== yerA (Putative adenine deaminase YerA) in Bacillus subtilis ==

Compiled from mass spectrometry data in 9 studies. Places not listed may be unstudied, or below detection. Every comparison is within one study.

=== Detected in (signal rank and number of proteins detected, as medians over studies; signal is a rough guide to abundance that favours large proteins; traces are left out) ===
• cultured cells — #740 of 1700 (6 studies, 590 to 1100)
• spores — #680 of 1300 (1 study)
• pellicle biofilm — #1400 of 2500 (1 study)

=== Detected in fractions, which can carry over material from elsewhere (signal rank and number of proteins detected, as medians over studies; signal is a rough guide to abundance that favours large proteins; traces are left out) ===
• cultured cells, culture medium — #20 of 120 (1 study)

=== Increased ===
• transition phase vs late exponential phase, wild type — Bacillus subtilis 168 cells grown in LB — 8.1-fold (n=4)

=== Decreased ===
• 3% ethanol (60 min) vs untreated, in rsbRA/rsbS stop-codon strain — Bacillus subtilis PY79 cells with stop codons in rsbRA and rsbS and deletion of other stressosome components — 1.6-fold (n=3)
• 20 h vs 8 h of biofilm growth — pellicle biofilm of Bacillus subtilis NCIB 3610 — 2.1-fold (n=3)